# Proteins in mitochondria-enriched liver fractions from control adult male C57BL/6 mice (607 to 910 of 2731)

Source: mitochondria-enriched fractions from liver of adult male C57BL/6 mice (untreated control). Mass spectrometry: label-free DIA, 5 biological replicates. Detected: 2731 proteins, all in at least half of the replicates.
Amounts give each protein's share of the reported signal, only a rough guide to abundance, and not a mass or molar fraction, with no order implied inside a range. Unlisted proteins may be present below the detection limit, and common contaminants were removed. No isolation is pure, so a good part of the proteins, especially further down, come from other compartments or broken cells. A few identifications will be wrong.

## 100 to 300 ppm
Symbol	Protein name	Annotated in
A1cf	APOBEC1 complementation factor	nucleus and endoplasmic reticulum
Acad9	Complex I assembly factor ACAD9, mitochondrial	mitochondrion
Acat2	Acetyl-CoA acetyltransferase, cytosolic	cytoplasm and cytosol
Acot12	Acetyl-coenzyme A thioesterase	cytoplasm and cytosol
Acot2	Acyl-coenzyme A thioesterase 2, mitochondrial	mitochondrion
Acox3	Peroxisomal acyl-coenzyme A oxidase 3	peroxisome
Acp5	Tartrate-resistant acid phosphatase type 5	lysosome
Acsm3	Acyl-coenzyme A synthetase ACSM3, mitochondrial	mitochondrion
Actr3	Actin-related protein 3	cytoplasm and cytoskeleton
Acy3	N-acyl-aromatic-L-amino acid amidohydrolase (carboxylate-forming)	apical cell membrane and cytoplasm
Adhfe1	Hydroxyacid-oxoacid transhydrogenase, mitochondrial	mitochondrion
Ahcyl1	S-adenosylhomocysteine hydrolase-like protein 1	endoplasmic reticulum and cytoplasm
Akr1c13	Aldo-keto reductase family 1 member C13	
Akr1e2	1,5-anhydro-D-fructose reductase	cytoplasm
Akr7a2	Aflatoxin B1 aldehyde reductase member 2	mitochondrion and Golgi
Aldh1a7	Aldehyde dehydrogenase, cytosolic 1	cytoplasm
Amdhd1	Probable imidazolonepropionase	
Amhr2	Anti-Muellerian hormone type-2 receptor	membrane
Anp32a	Acidic leucine-rich nuclear phosphoprotein 32 family member A	nucleus and cytoplasm
Anxa5	Annexin A5	
Anxa6	Annexin A6	cytoplasm and melanosome
Aox3	Aldehyde oxidase 3	cytoplasm
Apmap	Adipocyte plasma membrane-associated protein	membrane
Arf1	ADP-ribosylation factor 1	Golgi and synapse
Arf5	ADP-ribosylation factor 5	Golgi and cytoplasm
Arl6ip5	PRA1 family protein 3	endoplasmic reticulum and cell membrane
Arpc2	Actin-related protein 2/3 complex subunit 2	cytoplasm and cytoskeleton
Arpc4	Actin-related protein 2/3 complex subunit 4	cytoplasm and cytoskeleton
Arpc5	Actin-related protein 2/3 complex subunit 5	cytoplasm and cytoskeleton
Arsb	Arylsulfatase B	lysosome and cell surface
Asah1	Acid ceramidase	lysosome and secreted
Asgr1	Asialoglycoprotein receptor 1	membrane
Atad1	Outer mitochondrial transmembrane helix translocase	mitochondrion and peroxisome
Atad3a	ATPase family AAA domain-containing protein 3A	mitochondrion
Atl2	Atlastin-2	endoplasmic reticulum
Atl3	Atlastin-3	endoplasmic reticulum
Atp1a2	Sodium/potassium-transporting ATPase subunit alpha-2	membrane and cell membrane
Bcap31	B-cell receptor-associated protein 31	endoplasmic reticulum
Bche	Cholinesterase	secreted
Bckdhb	2-oxoisovalerate dehydrogenase subunit beta, mitochondrial	mitochondrion
Bsg	Basigin	cell membrane and photoreceptor inner segment
C1qbp	Complement component 1 Q subcomponent-binding protein, mitochondrial	mitochondrion and nucleus
C4b	Complement C4-B	secreted and cell surface
C8a	Complement component C8 alpha chain	secreted and target cell membrane
C8g	Complement component C8 gamma chain	secreted and target cell membrane
Calu	Calumenin	endoplasmic reticulum and Golgi
Caprin1	Caprin-1	cytoplasm and cytoplasmic ribonucleoprotein granule
Cbr1	Carbonyl reductase [NADPH] 1	cytoplasm
Cbr4	3-oxoacyl-[acyl-carrier-protein] reductase	mitochondrion
Ccdc47	PAT complex subunit CCDC47	endoplasmic reticulum and rough endoplasmic reticulum membrane
Cct3	T-complex protein 1 subunit gamma	cytoplasm
Cct6a	T-complex protein 1 subunit zeta	cytoplasm
Cct8	T-complex protein 1 subunit theta	cytoplasm and cytoskeleton
Cdk5rap3	CDK5 regulatory subunit-associated protein 3	endoplasmic reticulum and cytoplasm
Cept1	Choline/ethanolaminephosphotransferase 1	endoplasmic reticulum and nucleus
Ces1e	Carboxylesterase 1E	endoplasmic reticulum and microsome membrane
Chchd3	MICOS complex subunit Mic19	mitochondrion and cytoplasm
Chil3	Chitinase-like protein 3	secreted and rough endoplasmic reticulum lumen
Chpt1	Cholinephosphotransferase 1	Golgi
Cisd2	CDGSH iron-sulfur domain-containing protein 2	endoplasmic reticulum and mitochondrion
Cltc	Clathrin heavy chain 1	cytoplasmic vesicle membrane and membrane
Cluh	Clustered mitochondria protein homolog	cytoplasm and cytoplasmic granule
Clybl	Citramalyl-CoA lyase, mitochondrial	mitochondrion
Cmbl	Carboxymethylenebutenolidase homolog	cytoplasm and cytosol
Coasy	Bifunctional coenzyme A synthase	cytoplasm and mitochondrion
Coq9	Ubiquinone biosynthesis protein COQ9, mitochondrial	mitochondrion
Cox6a1	Cytochrome c oxidase subunit 6A1, mitochondrial	mitochondrion
Cp	Ceruloplasmin	secreted
Creld2	Protein disulfide isomerase Creld2	endoplasmic reticulum
Ctsa	Lysosomal protective protein	lysosome
Ctsf	Cathepsin F	lysosome
Cyp17a1	Steroid 17-alpha-hydroxylase/17,20 lyase	endoplasmic reticulum and microsome membrane
Cyp2b10	Cytochrome P450 2B10	endoplasmic reticulum and microsome membrane
Cyp4a12a	Cytochrome P450 4A12A	endoplasmic reticulum and microsome membrane
Cyp4a14	Cytochrome P450 4A14	endoplasmic reticulum and microsome membrane
Cyp4f3	Cytochrome P450 4F3	endoplasmic reticulum and microsome membrane
Cyp7a1	Cytochrome P450 7A1	endoplasmic reticulum and microsome membrane
Dbi	Acyl-CoA-binding protein	endoplasmic reticulum and Golgi
Dhrs7	Dehydrogenase/reductase SDR family member 7	endoplasmic reticulum
Dnaja2	DnaJ homolog subfamily A member 2	membrane
Dpm1	Dolichol-phosphate mannosyltransferase subunit 1	endoplasmic reticulum
Dpp4	Dipeptidyl peptidase 4	secreted and cell membrane
Dpys	Dihydropyrimidinase	
Echdc1	Ethylmalonyl-CoA decarboxylase	cytoplasm and cytosol
Echdc3	Enoyl-CoA hydratase domain-containing protein 3, mitochondrial	mitochondrion
Eef1b	Elongation factor 1-beta	
Eef1d	Elongation factor 1-delta	nucleus
Eef1g	Elongation factor 1-gamma	
Egfr	Epidermal growth factor receptor	cell membrane and endoplasmic reticulum
Eif2s1	Eukaryotic translation initiation factor 2 subunit 1	cytoplasm and stress granule
Eif4g1	Eukaryotic translation initiation factor 4 gamma 1	cytoplasm and nucleus
Emc1	ER membrane protein complex subunit 1	endoplasmic reticulum
Emc3	ER membrane protein complex subunit 3	endoplasmic reticulum
Emc7	Endoplasmic reticulum membrane protein complex subunit 7	endoplasmic reticulum
Eml4	Echinoderm microtubule-associated protein-like 4	cytoplasm and cytoskeleton
Endog	Endonuclease G, mitochondrial	mitochondrion
Enpep	Glutamyl aminopeptidase	cell membrane
Erg28	Ergosterol biosynthetic protein 28 homolog	endoplasmic reticulum
Ergic1	Endoplasmic reticulum-Golgi intermediate compartment protein 1	endoplasmic reticulum and Golgi
Erlin2	Erlin-2	endoplasmic reticulum
Ero1a	ERO1-like protein alpha	endoplasmic reticulum and Golgi
Esd	S-formylglutathione hydrolase	cytoplasm and cytoplasmic vesicle
Etf1	Eukaryotic peptide chain release factor subunit 1	cytoplasm
Fads1	Acyl-CoA (8-3)-desaturase	endoplasmic reticulum and mitochondrion
Fads2	Acyl-CoA 6-desaturase	endoplasmic reticulum
Fam162a	Protein FAM162A	mitochondrion
Farsa	Phenylalanine--tRNA ligase alpha subunit	cytoplasm
Farsb	Phenylalanine--tRNA ligase beta subunit	cytoplasm
Fau	Ubiquitin-like FUBI-ribosomal protein eS30 fusion protein	nucleus and cytoplasm
Fis1	Mitochondrial fission 1 protein	mitochondrion and peroxisome
Fmo4	Dimethylaniline monooxygenase [N-oxide-forming] 4	microsome membrane and endoplasmic reticulum
Fn1	Fibronectin	secreted and extracellular space
Ftcd	Formimidoyltransferase-cyclodeaminase	cytoplasm and cytoskeleton
G3bp2	Ras GTPase-activating protein-binding protein 2	cytoplasm and stress granule
G6pc1	Glucose-6-phosphatase catalytic subunit 1	endoplasmic reticulum
Gba1	Lysosomal acid glucosylceramidase	lysosome
Gbe1	1,4-alpha-glucan-branching enzyme	
Gcat	2-amino-3-ketobutyrate coenzyme A ligase, mitochondrial	mitochondrion and nucleus
Gdi2	Rab GDP dissociation inhibitor beta	cytoplasm and membrane
Gfm1	Elongation factor G, mitochondrial	mitochondrion
Ggcx	Vitamin K-dependent gamma-carboxylase	endoplasmic reticulum
Gna13	Guanine nucleotide-binding protein subunit alpha-13	membrane and melanosome
Gnb2	Guanine nucleotide-binding protein G(I)/G(S)/G(T) subunit beta-2	cytoplasm and perinuclear region
Gns	N-acetylglucosamine-6-sulfatase	lysosome
Gpam	Glycerol-3-phosphate acyltransferase 1, mitochondrial	mitochondrion
Gpd2	Glycerol-3-phosphate dehydrogenase, mitochondrial	mitochondrion
Gpt	Alanine aminotransferase 1	cytoplasm
Gpt2	Alanine aminotransferase 2	
Grpel1	GrpE protein homolog 1, mitochondrial	mitochondrion
Gsta2	Glutathione S-transferase A2	
Gsto1	Glutathione S-transferase omega-1	cytoplasm and cytosol
Gstt1	Glutathione S-transferase theta-1	cytoplasm and nucleus
H2-Q10	H-2 class I histocompatibility antigen, Q10 alpha chain	membrane
H2aj	Histone H2A.J	nucleus and chromosome
Hal	Histidine ammonia-lyase	
Hdhd3	Haloacid dehalogenase-like hydrolase domain-containing protein 3	
Hnrnpk	Heterogeneous nuclear ribonucleoprotein K	cytoplasm and nucleus
Hook3	Protein Hook homolog 3	cytoplasm and cytoskeleton
Hpx	Hemopexin	secreted
Hrg	Histidine-rich glycoprotein	secreted
Hsd17b7	3-keto-steroid reductase/17-beta-hydroxysteroid dehydrogenase 7	endoplasmic reticulum
Hsd3b7	3 beta-hydroxysteroid dehydrogenase type 7	endoplasmic reticulum
Hsdl2	Hydroxysteroid dehydrogenase-like protein 2	peroxisome and mitochondrion
Hsp90aa1	Heat shock protein HSP 90-alpha	nucleus and cytoplasm
Hspa1b/Hspa1a	Heat shock 70 kDa protein 1B	cytoplasm and cytoskeleton
Htatip2	Protein HTATIP2	cytoplasm
Idh3a	Isocitrate dehydrogenase [NAD] subunit alpha, mitochondrial	mitochondrion
Ighg2b	Immunoglobulin heavy constant gamma 2B	cell membrane and secreted
Iigp1	Interferon-inducible GTPase 1	cytoplasm and nucleus
Inmt	Indolethylamine N-methyltransferase	cytoplasm
Irgm1	Immunity-related GTPase family M protein 1	Golgi and cell membrane
Khk	Ketohexokinase	
Kng1	Kininogen-1	secreted and extracellular space
Lactb	Serine beta-lactamase-like protein LACTB, mitochondrial	mitochondrion
Ldhd	Probable D-lactate dehydrogenase, mitochondrial	mitochondrion
Letm1	Mitochondrial proton/calcium exchanger protein	mitochondrion
Lgals3bp	Galectin-3-binding protein	secreted and extracellular space
Lmf1	Lipase maturation factor 1	endoplasmic reticulum
Lpgat1	Acyl-CoA:lysophosphatidylglycerol acyltransferase 1	endoplasmic reticulum
Lrpprc	Leucine-rich PPR motif-containing protein, mitochondrial	mitochondrion and nucleus
Lss	Lanosterol synthase	endoplasmic reticulum
Lypla1	Acyl-protein thioesterase 1	cytoplasm and cell membrane
Man2b1	Lysosomal alpha-mannosidase	lysosome
Man2b2	Epididymis-specific alpha-mannosidase	secreted
Manba	Beta-mannosidase	lysosome
Mbl2	Mannose-binding protein C	secreted
Mccc2	Methylcrotonoyl-CoA carboxylase beta chain, mitochondrial	mitochondrion
Mettl26	Methyltransferase-like 26	
Mia2	Melanoma inhibitory activity protein 2	endoplasmic reticulum
Mia3	Transport and Golgi organization protein 1 homolog	endoplasmic reticulum
Mif	Macrophage migration inhibitory factor	secreted and cytoplasm
Mlec	Malectin	endoplasmic reticulum
Mpc1	Mitochondrial pyruvate carrier 1	mitochondrion
Msmo1	Methylsterol monooxygenase 1	endoplasmic reticulum
Msra	Mitochondrial peptide methionine sulfoxide reductase	mitochondrion and cytoplasm
Mtco1	Cytochrome c oxidase subunit 1	mitochondrion
Mtx1	Metaxin-1	mitochondrion
Mup17	Major urinary protein 17	secreted
Myh9	Myosin-9	cytoplasm and cytoskeleton
Naca	Nascent polypeptide-associated complex subunit alpha, muscle-specific form	cytoplasm and nucleus
Nadk2	NAD kinase 2, mitochondrial	mitochondrion
Naga	Alpha-N-acetylgalactosaminidase	lysosome
Nags	N-acetylglutamate synthase, mitochondrial	mitochondrion
Nat8f5	Probable N-acetyltransferase family 8 member 5	membrane
Naxe	NAD(P)H-hydrate epimerase	mitochondrion and secreted
Ncl	Nucleolin	nucleus and nucleolus
Ncln	BOS complex subunit NCLN	endoplasmic reticulum
Ndufa12	NADH dehydrogenase [ubiquinone] 1 alpha subcomplex subunit 12	mitochondrion
Ndufa2	NADH dehydrogenase [ubiquinone] 1 alpha subcomplex subunit 2	mitochondrion
Ndufa5	NADH dehydrogenase [ubiquinone] 1 alpha subcomplex subunit 5	mitochondrion
Ndufa6	NADH dehydrogenase [ubiquinone] 1 alpha subcomplex subunit 6	mitochondrion
Ndufa8	NADH dehydrogenase [ubiquinone] 1 alpha subcomplex subunit 8	mitochondrion
Ndufb11	NADH dehydrogenase [ubiquinone] 1 beta subcomplex subunit 11, mitochondrial	mitochondrion
Ndufb3	NADH dehydrogenase [ubiquinone] 1 beta subcomplex subunit 3	mitochondrion
Ndufb5	NADH dehydrogenase [ubiquinone] 1 beta subcomplex subunit 5, mitochondrial	mitochondrion
Ndufb6	NADH dehydrogenase [ubiquinone] 1 beta subcomplex subunit 6	mitochondrion
Ndufb8	NADH dehydrogenase [ubiquinone] 1 beta subcomplex subunit 8, mitochondrial	mitochondrion
Ndufs3	NADH dehydrogenase [ubiquinone] iron-sulfur protein 3, mitochondrial	mitochondrion
Ndufs7	NADH dehydrogenase [ubiquinone] iron-sulfur protein 7, mitochondrial	mitochondrion
Ndufs8	NADH dehydrogenase [ubiquinone] iron-sulfur protein 8, mitochondrial	mitochondrion
Ndufv2	NADH dehydrogenase [ubiquinone] flavoprotein 2, mitochondrial	mitochondrion
Nherf1	Na(+)/H(+) exchange regulatory cofactor NHE-RF1	cytoplasm and apical cell membrane
Nipsnap3b	Protein NipSnap homolog 3B	cytoplasm and cytosol
Nit2	Omega-amidase NIT2	cytoplasm
Npc2	NPC intracellular cholesterol transporter 2	secreted and endoplasmic reticulum
Nptn	Neuroplastin	cell membrane and postsynaptic density
Nucb1	Nucleobindin-1	Golgi and cytoplasm
Nudt12	NAD-capped RNA hydrolase NUDT12	cytoplasm and peroxisome
Ociad1	OCIA domain-containing protein 1	endosome
Pafah1b1	Platelet-activating factor acetylhydrolase IB subunit beta	cytoplasm and cytoskeleton
Pafah2	Platelet-activating factor acetylhydrolase 2, cytoplasmic	cytoplasm and membrane
Pcbd1	Pterin-4-alpha-carbinolamine dehydratase	cytoplasm and nucleus
Pcbp2	Poly(rC)-binding protein 2	nucleus and cytoplasm
Pcca	Propionyl-CoA carboxylase alpha chain, mitochondrial	mitochondrion
Pck1	Phosphoenolpyruvate carboxykinase, cytosolic [GTP]	cytoplasm and cytosol
Pex1	Peroxisomal ATPase PEX1	cytoplasm and cytosol
Pex14	Peroxisomal membrane protein PEX14	peroxisome
Pex16	Peroxisomal membrane protein PEX16	peroxisome
Pex3	Peroxisomal biogenesis factor 3	peroxisome
Pex6	Peroxisomal ATPase PEX6	cytoplasm and cytosol
Pfn1	Profilin-1	cytoplasm and cytoskeleton
Pgm1	Phosphoglucomutase-1	cytoplasm
Pklr	Pyruvate kinase PKLR	
Pla2g15	Lysosomal phospholipase A and acyltransferase	secreted and lysosome
Pld3	5'-3' exonuclease PLD3	endoplasmic reticulum and lysosome
Pmpcb	Mitochondrial-processing peptidase subunit beta	mitochondrion
Pon2	Serum paraoxonase/arylesterase 2	membrane
Ppt1	Palmitoyl-protein thioesterase 1	lysosome and secreted
Prdx2	Peroxiredoxin-2	cytoplasm
Prep	Prolyl endopeptidase	cytoplasm
Ptrh2	Peptidyl-tRNA hydrolase 2, mitochondrial	mitochondrion
Pura	Transcriptional activator protein Pur-alpha	nucleus
Rab10	Ras-related protein Rab-10	cytoplasmic vesicle membrane and Golgi
Rab11a	Ras-related protein Rab-11A	cell membrane and endosome membrane
Rab1a	Ras-related protein Rab-1A	Golgi and endoplasmic reticulum
Rab1b	Ras-related protein Rab-1B	cytoplasm and membrane
Rab43	Ras-related protein Rab-43	cytoplasmic vesicle and phagosome
Rac1	Ras-related C3 botulinum toxin substrate 1	cell membrane and melanosome
Rap1b	Ras-related protein Rap-1b	cell membrane and cytoplasm
Rbp4	Retinol-binding protein 4	secreted
Rhoa	Transforming protein RhoA	cell membrane and cytoplasm
Rmdn1	Regulator of microtubule dynamics protein 1	cytoplasm and cytoskeleton
Rmdn3	Regulator of microtubule dynamics protein 3	mitochondrion and cytoplasm
Rpl29	Large ribosomal subunit protein eL29	cytoplasm
Rpl32	Large ribosomal subunit protein eL32	cytoplasm
Rpl37a	Large ribosomal subunit protein eL43	cytoplasm
Rps17	Small ribosomal subunit protein eS17	cytoplasm and nucleus
Rtn3	Reticulon-3	endoplasmic reticulum and Golgi
Samm50	Sorting and assembly machinery component 50 homolog	mitochondrion and cytoplasm
Sdf2l1	Stromal cell-derived factor 2-like protein 1	endoplasmic reticulum
Sdhc	Succinate dehydrogenase cytochrome b560 subunit, mitochondrial	mitochondrion
Sec14l4	SEC14-like protein 4	
Sec22b	Vesicle-trafficking protein SEC22b	endoplasmic reticulum and Golgi
Selenbp1	Methanethiol oxidase	nucleus and cytoplasm
Selenof	Selenoprotein F	endoplasmic reticulum
Sephs2	Selenide, water dikinase 2	
Serpina1e	Alpha-1-antitrypsin 1-5	secreted
Serpinc1	Antithrombin-III	secreted and extracellular space
Sgpl1	Sphingosine-1-phosphate lyase 1	endoplasmic reticulum
Shmt1	Serine hydroxymethyltransferase, cytosolic	cytoplasm
Slc67a1	Solute carrier family 22 member 18	apical cell membrane
Slco1b2	Solute carrier organic anion transporter family member 1B2	cell membrane
Soat2	Sterol O-acyltransferase 2	endoplasmic reticulum
Spcs2	Signal peptidase complex subunit 2	endoplasmic reticulum
Sqor	Sulfide:quinone oxidoreductase, mitochondrial	mitochondrion
Srd5a1	3-oxo-5-alpha-steroid 4-dehydrogenase 1	microsome membrane and endoplasmic reticulum
Srpra	Signal recognition particle receptor subunit alpha	endoplasmic reticulum
Srprb	Signal recognition particle receptor subunit beta	endoplasmic reticulum
Ssr3	Translocon-associated protein subunit gamma	endoplasmic reticulum
St13	Hsc70-interacting protein	cytoplasm
Stard10	START domain-containing protein 10	cell projection and cilium
Sts	Steryl-sulfatase	microsome membrane and endoplasmic reticulum
Syncrip	Heterogeneous nuclear ribonucleoprotein Q	nucleus and nucleoplasm
Timm13	Mitochondrial import inner membrane translocase subunit Tim13	mitochondrion
Tln1	Talin-1	cell projection and ruffle membrane
Tm7sf2	Delta(14)-sterol reductase TM7SF2	endoplasmic reticulum and microsome membrane
Tmbim6	Bax inhibitor 1	endoplasmic reticulum
Tmco1	Calcium load-activated calcium channel	endoplasmic reticulum and Golgi
Tmed2	Transmembrane emp24 domain-containing protein 2	cytoplasmic vesicle membrane and cytoplasmic vesicle
Tmed4	Transmembrane emp24 domain-containing protein 4	endoplasmic reticulum
Tmem135	Transmembrane protein 135	mitochondrion and peroxisome
Tmem205	Transmembrane protein 205	membrane
Tmem214	Transmembrane protein 214	endoplasmic reticulum
Tomm70	Mitochondrial import receptor subunit TOM70	mitochondrion
Tor1aip2	Torsin-1A-interacting protein 2	endoplasmic reticulum and nucleus
Tpt1	Translationally-controlled tumor protein	cytoplasm
Tram1	Translocating chain-associated membrane protein 1	endoplasmic reticulum
Trap1	Heat shock protein 75 kDa, mitochondrial	mitochondrion
Ttc36	Tetratricopeptide repeat protein 36	
Tuba1a	Tubulin alpha-1A chain	cytoplasm and cytoskeleton
Tuba4a	Tubulin alpha-4A chain	cytoplasm and cytoskeleton
Txndc12	Thioredoxin domain-containing protein 12	endoplasmic reticulum
Ube2n	Ubiquitin-conjugating enzyme E2 N	nucleus and cytoplasm
Ufc1	Ubiquitin-fold modifier-conjugating enzyme 1	
Ufl1	E3 UFM1-protein ligase 1	endoplasmic reticulum and cytoplasm
Ufsp2	Ufm1-specific protease 2	endoplasmic reticulum and cytoplasm
Ugdh	UDP-glucose 6-dehydrogenase	
Ugp2	UTP--glucose-1-phosphate uridylyltransferase	cytoplasm
Ugt3a1	UDP-glucuronosyltransferase 3A1	membrane
Vkorc1	Vitamin K epoxide reductase complex subunit 1	endoplasmic reticulum
Vkorc1l1	Vitamin K epoxide reductase complex subunit 1-like protein 1	endoplasmic reticulum
Vtn	Vitronectin	secreted and extracellular space
Ybx1	Y-box-binding protein 1	cytoplasm and nucleus
Ywhaz	14-3-3 protein zeta/delta	cytoplasm and melanosome